**SLC1A4, Neutral amino acid transporter A, Homo sapiens [P43007] (entries 1 to 239 of 718)**

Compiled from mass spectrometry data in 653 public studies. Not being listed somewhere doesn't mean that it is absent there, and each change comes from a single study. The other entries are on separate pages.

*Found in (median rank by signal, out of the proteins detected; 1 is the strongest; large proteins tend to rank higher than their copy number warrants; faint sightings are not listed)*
- OMM2.5 cells  #280 of 3400 (1 study)
- dentate gyrus  #410 of 4900 (1 study)
- Ewing sarcoma cells  #530 of 7300 (1 study)
- MelJuSo cells  #510 of 6700 (1 study)
- temporal cortex  #530 of 4800 (2 studies, 460 to 600)
- HMy2.C1R cells  #700 of 7700 (1 study)
- articular chondrocytes  #700 of 7200 (1 study)
- differentiated neural progenitor cells  #700 of 5900 (1 study)
- MNT-1 cells  #700 of 5800 (2 studies, 350 to 1000)
- inner limiting membrane  #240 of 670 (1 study)
- OCI-AML3 cells  #620 of 4300 (3 studies, 450 to 1500)
- COR-L24 cells  #880 of 8500 (1 study)
- brainstem  #620 of 4000 (1 study)
- LN-229 cells  #540 of 2900 (1 study)
- cerebral cortex  #780 of 5500 (5 studies, 670 to 1500)
- substantia nigra  #620 of 3200 (4 studies, 570 to 690)
- SK-MEL-28 cells  #960 of 7000 (2 studies, 600 to 1300)
- 451Lu cells  #730 of 4000 (1 study)
- brain  #800 of 4700 (5 studies, 170 to 1600)
- iPSC-derived endothelial cells  #1000 of 6700 (1 study)
- glioblastoma  #1000 of 6400 (3 studies, 720 to 2700)
- mammary xenograft tumor (Homo sapiens with Mus musculus)  #1200 of 8100 (1 study)
- epiretinal membrane  #450 of 1200 (1 study)
- entorhinal cortex  #970 of 4800 (1 study)
- WM239A cells  #1200 of 7200 (1 study)
- Burkitt lymphoma tumor  #1000 of 4900 (1 study)
- diffuse intrinsic pontine glioma cells  #970 of 4100 (1 study)
- NCI-H660 cells  #1500 of 9500 (1 study)
- temporal artery  #990 of 4200 (1 study)
- temporal lobe  #960 of 3800 (1 study)
- SK-MEL-239 cells  #1100 of 4700 (1 study)
- occipital artery  #1000 of 4200 (1 study)
- high-grade glioma  #960 of 3500 (2 studies, 920 to 1000)
- CA1 region of hippocampus  #1200 of 5300 (1 study)
- A673 cells  #1300 of 5900 (2 studies)
- pancreatic stellate cells  #1100 of 4200 (1 study)
- medulla oblongata  #940 of 2900 (1 study)
- OMM2.3 cells  #1000 of 3300 (1 study)
- skin dermal-epidermal junction  #530 of 920 (1 study)
- hepatocyte-like cells  #1000 of 3300 (1 study)
- PL-21 cells  #1400 of 5700 (1 study)
- JJN-3 cells  #1700 of 8400 (1 study)
- monocyte-derived macrophages  #1400 of 5700 (7 studies, 470 to 3800)
- prefrontal cortex  #1300 of 5000 (2 studies, 720 to 1900)
- frontal cortex  #1100 of 3700 (5 studies, 870 to 2800)
- RS4;11 cells  #1400 of 5800 (1 study)
- nasal mucosa  #1200 of 4000 (1 study)
- iPSC-derived neurons  #1600 of 6800 (4 studies, 1100 to 2400)
- MV4-11 cells  #1500 of 6300 (6 studies, 380 to 3200)
- MM.1S cells  #1400 of 5600 (8 studies, middle half 480 to 1900)
- pancreatic cancer cells  #1200 of 4000 (1 study)
- MKL-1 cells (Homo sapiens with Merkel cell polyomavirus)  #1200 of 3900 (1 study)
- pancreatic duct-like organoids  #1200 of 3900 (1 study)
- amygdala  #840 of 1700 (1 study)
- MM6 cells  #1600 of 5900 (1 study)
- skeletal muscle fibers  #1000 of 2400 (3 studies, 720 to 1200)
- CD8+ T cells  #1100 of 2900 (1 study)
- Mono-Mac-6 cells  #1600 of 6000 (1 study)
- SaOS-2 cells  #1500 of 5400 (2 studies, 1300 to 1800)
- premotor cortex  #1300 of 3700 (1 study)
- N/TERT-1 keratinocytes  #1700 of 6900 (1 study)
- K029A cells  #1700 of 6600 (1 study)
- adrenal gland  #1700 of 6300 (1 study)
- patient-derived tumoroids  #1700 of 6600 (1 study)
- RPMI-8226 cells  #1700 of 6200 (2 studies, 910 to 2400)
- hippocampal graft (Homo sapiens with Mus musculus)  #1900 of 7600 (1 study)
- hippocampus  #1400 of 4100 (4 studies, 860 to 1600)
- U937 cells  #1600 of 5400 (6 studies, 700 to 3200)
- ML-2 cells  #1600 of 5800 (1 study)
- AMO-1 cells  #1600 of 5300 (1 study)
- SNU-387 cells  #1700 of 6300 (2 studies, 730 to 2700)
- Hs 578T cells  #1700 of 5800 (1 study)
- occipital cortex  #1400 of 3800 (1 study)
- iPSC-derived cardioids  #1500 of 4600 (1 study)
- NBL-S cells  #1400 of 3900 (1 study)
- SD-1 cells  #1700 of 5700 (1 study)
- HepAD38 cells  #1500 of 4400 (1 study)
- aortic valve  #1400 of 3800 (1 study)
- olfactory bulb  #1200 of 3000 (2 studies, 750 to 1700)
- OCI-AML2 cells  #1600 of 5200 (2 studies, 1600 to 1700)
- glioblastoma tumor  #1300 of 3100 (1 study)
- 3D bone model  #1300 of 3300 (1 study)
- SIG-M5 cells  #1800 of 5800 (1 study)
- perirhinal cortex  #1600 of 4900 (1 study)
- anterior lens capsule  #1700 of 5500 (1 study)
- muscle-tendon tissue  #1300 of 3000 (1 study)
- cerebellum  #1400 of 3700 (5 studies, 400 to 1900)
- SW1463 cells  #2200 of 8600 (1 study)
- THP-1 cells  #1700 of 5000 (12 studies, middle half 1600 to 3000)
- KG-1 cells  #1800 of 6000 (1 study)
- CD8+ CAR-T cells  #1900 of 6400 (1 study)
- SeAx cells  #1400 of 3500 (1 study)
- LGG275 astrocytoma cells  #1700 of 5300 (1 study)
- KMS-34 cells  #1600 of 4700 (1 study)
- stem cell-derived cardiomyocyte aggregates  #1500 of 4000 (1 study)
- HepG2 cells  #2000 of 7200 (15 studies, middle half 1700 to 2500)
- SK-MEL-2 cells  #2000 of 6600 (1 study)
- meninges  #1300 of 2800 (2 studies, 710 to 1900)
- adrenal medulla  #1200 of 2400 (1 study)
- BT12 cells  #1200 of 2400 (1 study)
- NCI-H929 cells  #2300 of 8500 (1 study)
- ERα-CALUX cells  #1700 of 4700 (1 study)
- Ramos cells  #1700 of 4500 (3 studies, 770 to 2200)
- iPSC-derived macrophages  #1600 of 3700 (3 studies, 1100 to 6200)
- iPSC-derived neural cells  #2400 of 8300 (1 study)
- induced neurons  #2000 of 6200 (5 studies, 2000 to 3200)
- THP-1 cells (Homo sapiens with Mycobacterium marinum)  #1400 of 3100 (1 study)
- MOLM-13 cells  #1800 of 4800 (4 studies, 1100 to 3600)
- cultured cancer cells  #2400 of 8300 (1 study)
- glioblastoma stem cells  #1400 of 2900 (2 studies, 750 to 2100)
- parietal cortex  #1600 of 3700 (1 study)
- CD4+ T cells  #2400 of 7700 (2 studies, 1700 to 3100)
- H4 cells  #2000 of 5100 (1 study)
- midbrain organoids  #2200 of 6300 (1 study)
- microglia  #2400 of 7200 (1 study)
- iPSC-derived cortical neurons  #1900 of 4600 (1 study)
- OV231 cells  #2400 of 7200 (1 study)
- meningioma  #1300 of 2100 (1 study)
- telencephalic organoids  #2200 of 5900 (1 study)
- prostate cancer cells  #2800 of 9600 (1 study)
- fibroblasts  #2000 of 4700 (4 studies, 1400 to 2400)
- HFE145 cells  #1400 of 2400 (1 study)
- iPSC-derived cardiomyocytes  #2200 of 6000 (3 studies, 1700 to 2400)
- carotid atherosclerotic plaque  #1900 of 4400 (1 study)
- CCRF-CEM cells  #1800 of 3600 (1 study)
- H4 neuroglioma cells  #1700 of 3500 (1 study)
- OCI-AML5 cells  #2200 of 5900 (1 study)
- iPSC-derived astrocytes (Homo sapiens with JC polyomavirus)  #2600 of 7600 (1 study)
- NB4 cells  #2300 of 6000 (1 study)
- CD4+ CAR-T cells  #2100 of 5100 (1 study)
- dorsolateral prefrontal cortex  #1600 of 2800 (1 study)
- CaOV3 cells  #2100 of 5000 (1 study)
- iPSC-derived microglia  #2400 of 6700 (2 studies, 2300 to 2500)
- LS180 cells  #3100 of 11000 (1 study)
- WaGa cells (Homo sapiens with Merkel cell polyomavirus)  #1900 of 4200 (1 study)
- cortical organoids  #2100 of 4700 (2 studies, 1800 to 2300)
- trigeminal ganglion  #1400 of 2300 (1 study)
- MKN45 cells  #1500 of 2400 (1 study)
- EOL-1 cells  #2300 of 5900 (1 study)
- K562 cells  #2400 of 6200 (17 studies, middle half 2000 to 3400)
- colon organoids  #2300 of 5400 (2 studies, 1800 to 2800)
- HL-60 cells  #2300 of 5400 (5 studies, 1400 to 2700)
- glioma stem cells  #2700 of 7000 (3 studies, 2200 to 5800)
- cardiac microtissue  #1800 of 3300 (1 study)
- white matter  #2300 of 5200 (2 studies, 2300 to 2400)
- DLD-1 cells  #2300 of 5200 (6 studies, 1900 to 2900)
- A375R cells  #2400 of 5600 (1 study)
- SEM cells  #2900 of 8100 (1 study)
- Huh7 cells  #2900 of 7800 (6 studies, 2700 to 4700)
- mitral valve  #1800 of 3000 (1 study)
- HaCaT cells  #3000 of 8400 (3 studies, 2700 to 4300)
- H460 cells  #2300 of 4800 (2 studies, 1600 to 3000)
- bone marrow mesenchymal progenitor cells  #1900 of 3500 (1 study)
- UPMM3 cells  #1900 of 3200 (1 study)
- OCI-Ly1 cells  #3000 of 7900 (1 study)
- 22Rv1 cells  #2600 of 6300 (4 studies, 1900 to 3000)
- skeletal muscle  #2200 of 4200 (3 studies, 1700 to 2400)
- retina  #2100 of 4100 (2 studies, 1200 to 3000)
- A549-ACE2 cells (Homo sapiens with Severe acute respiratory syndrome-related coronavirus)  #2500 of 5700 (1 study)
- LPS141 cells  #3100 of 8200 (1 study)
- myotubes  #2300 of 4800 (1 study)
- AC16 cells  #2700 of 6500 (2 studies, 2700 to 2800)
- head and neck squamous cell carcinoma tumor  #3300 of 9200 (1 study)
- bone marrow mesenchymal stromal cells  #2400 of 4800 (2 studies, 1500 to 3300)
- T-ALL cells  #2900 of 7500 (1 study)
- MDA-MB-415 cells  #2200 of 4000 (1 study)
- iPSC-derived midbrain dopaminergic neurons  #2900 of 6800 (2 studies, 1800 to 3900)
- T cells  #2500 of 5100 (3 studies, 1600 to 2600)
- GAMG cells  #2900 of 7000 (2 studies, 2400 to 3500)
- skin fibroblasts  #2400 of 4500 (3 studies, 1600 to 3000)
- SNU-C5 cells (Homo sapiens with Escherichia coli)  #3400 of 9100 (1 study)
- SNU-C5 cells  #3200 of 8000 (1 study)
- A375 cells  #2800 of 6000 (10 studies, middle half 2200 to 3000)
- P12-ICHIKAWA cells  #2100 of 3300 (1 study)
- UPMM2 cells  #1900 of 3000 (1 study)
- ALL-SIL cells  #2000 of 3300 (1 study)
- A549 cells (Homo sapiens with Simian adenovirus Y25 with Severe acute respiratory syndrome coronavirus 2)  #2900 of 6400 (1 study)
- RCC4 cells  #2900 of 6300 (1 study)
- A549 cells  #3000 of 7100 (18 studies, middle half 2600 to 4100)
- THP-1 macrophages  #2700 of 5500 (4 studies, 2400 to 3900)
- neuroepithelial stem cells  #2000 of 3200 (1 study)
- bile duct  #2400 of 4600 (1 study)
- SKM-1 cells  #2800 of 6000 (1 study)
- UPMD2 cells  #2000 of 3200 (1 study)
- KARPAS-45 cells  #2100 of 3400 (1 study)
- BEAS-2B cells  #2600 of 5200 (2 studies, 1800 to 3500)
- T47D cells  #2900 of 5900 (3 studies, 2500 to 3200)
- Ewing sarcoma xenograft tumors (Homo sapiens with Mus musculus)  #2800 of 5600 (1 study)
- KGN cells  #2400 of 4100 (3 studies, 2100 to 2500)
- HEL cells  #2800 of 5500 (1 study)
- exocrine pancreas  #2800 of 5800 (2 studies, 2600 to 3100)
- U2OS cells  #3000 of 6600 (13 studies, middle half 2500 to 3600)
- H1299 cells  #3200 of 7500 (2 studies, 2900 to 3600)
- KG-1a cells  #2900 of 6000 (1 study)
- RC-K8 cells  #3300 of 7800 (1 study)
- circulating osteoprogenitor cells  #2000 of 2900 (1 study)
- low-density neutrophils  #2100 of 3100 (1 study)
- KBM-7 cells  #3300 of 7500 (1 study)
- OPM-2 cells  #3400 of 8100 (1 study)
- MFM223 and MDA-MB-231 cells  #3100 of 6900 (1 study)
- liver  #2600 of 4800 (5 studies, 2300 to 3900)
- proximal tubular epithelial cells  #3000 of 6400 (1 study)
- granulosa cells  #2600 of 4600 (3 studies, 2300 to 3200)
- SW480 cells  #3300 of 7400 (6 studies, 2900 to 4100)
- dermal fibroblasts  #2900 of 5800 (6 studies, 1900 to 4400)
- cardiac fibroblasts  #2400 of 3900 (1 study)
- Ishikawa cells  #3100 of 6800 (1 study)
- A549 cells (Homo sapiens with Severe acute respiratory syndrome coronavirus 2)  #2300 of 3600 (1 study)
- U1 cells (Homo sapiens with Human immunodeficiency virus 1)  #3100 of 6400 (1 study)
- Jurkat cells  #3300 of 7500 (9 studies, middle half 3100 to 3500)
- craniopharyngioma  #2300 of 3600 (1 study)
- pancreatic islets  #3200 of 6900 (1 study)
- jejunal enteroids  #3200 of 6700 (1 study)
- PEER cells  #2300 of 3400 (1 study)
- LS174T cells  #2300 of 3500 (1 study)
- A2780 cells  #3400 of 7600 (2 studies, 2400 to 4400)
- MDA-MB-468 cells  #3200 of 6700 (3 studies, 2100 to 3600)
- HSB-2 cells  #2300 of 3300 (1 study)
- foreskin fibroblasts  #3300 of 7200 (1 study)
- colorectal cancer organoids  #3100 of 6200 (3 studies, 1100 to 3400)
- cardiac organoids  #2900 of 5200 (2 studies, 1900 to 3800)
- NB1 cells  #3600 of 8300 (2 studies, 3400 to 3800)
- 1321N1 cells  #4100 of 11000 (1 study)
- A549-hACE2 cells (Homo sapiens with Severe acute respiratory syndrome coronavirus 2)  #3200 of 6700 (1 study)
- MOLT-4 cells  #3100 of 6100 (1 study)
- soleus muscle  #2400 of 3600 (1 study)
- LOUCY cells  #2400 of 3600 (1 study)
- MOLT-16 cells  #2300 of 3400 (1 study)
- LNCaP cells  #3200 of 6400 (4 studies, 2300 to 4400)
- colorectal tumor  #4000 of 10000 (1 study)
- hepatic stellate cells  #3200 of 6400 (1 study)
- mature monocyte-derived dendritic cells  #2500 of 3800 (1 study)
- NCI-H2030 cells  #3000 of 5600 (2 studies, 2400 to 3700)
- A549-ACE2 cells (Homo sapiens with Severe acute respiratory syndrome coronavirus 2)  #3100 of 6000 (2 studies, 2600 to 3600)
- A549-ACE2 cells  #3100 of 6000 (2 studies, 2600 to 3600)
- skin organoid epidermis  #3400 of 7100 (1 study)
- iPSC-derived dopaminergic neurons  #3800 of 8800 (1 study)
- KYSE-270 cells  #3700 of 8300 (1 study)
- liver spheroids  #3200 of 5900 (1 study)